Saccharomyces cerevisiae Elongator complex protein 5 (IKI1) [P38874]

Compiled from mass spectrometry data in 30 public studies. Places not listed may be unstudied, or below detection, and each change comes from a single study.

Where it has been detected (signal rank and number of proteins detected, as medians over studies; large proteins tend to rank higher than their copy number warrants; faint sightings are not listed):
* cultured cells | no. 2000 of 3800 (30 studies, middle half 1700 to 2300)

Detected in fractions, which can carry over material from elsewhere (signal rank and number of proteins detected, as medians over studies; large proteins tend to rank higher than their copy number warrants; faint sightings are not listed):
* cultured cells, 78,000 g pellet | no. 710 of 2800 (1 study)

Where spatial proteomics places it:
* cytosol | yeast cells

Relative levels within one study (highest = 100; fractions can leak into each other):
* fractions of cultured cells: 78,000 g pellet 100, 24,000 g pellet 53, cytosol 39, 12,000 g pellet 38, down to 3,000 g pellet 18

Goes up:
* Saccharomyces cerevisiae cells; PAN3 deletion vs wild type: 1.7x (n=4)